## Saccharomyces cerevisiae SNN1 – Biogenesis of lysosome-related organelles complex 1 subunit SNN1

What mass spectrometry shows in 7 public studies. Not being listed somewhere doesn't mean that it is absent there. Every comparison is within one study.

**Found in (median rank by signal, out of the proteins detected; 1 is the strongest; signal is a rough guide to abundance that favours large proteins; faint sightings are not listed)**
  cultured cells  rank 2400 of 3900 (4 studies, 650 to 3700)

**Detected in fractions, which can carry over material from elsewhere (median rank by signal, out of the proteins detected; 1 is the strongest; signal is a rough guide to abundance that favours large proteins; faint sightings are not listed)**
  cultured cells, vacuoles  rank 460 of 2000 (1 study)

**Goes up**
  desiccated and rehydrated soluble fraction vs total lysate, in clarified lysate of Saccharomyces cerevisiae BY4742 cells from log-phase culture: 2.4× (n=3)

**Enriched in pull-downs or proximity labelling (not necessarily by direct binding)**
  eGFP-Atg8 pull-down vs untagged control, in anti-GFP pull-downs from rapamycin-treated Saccharomyces cerevisiae cells: 3× (n=4)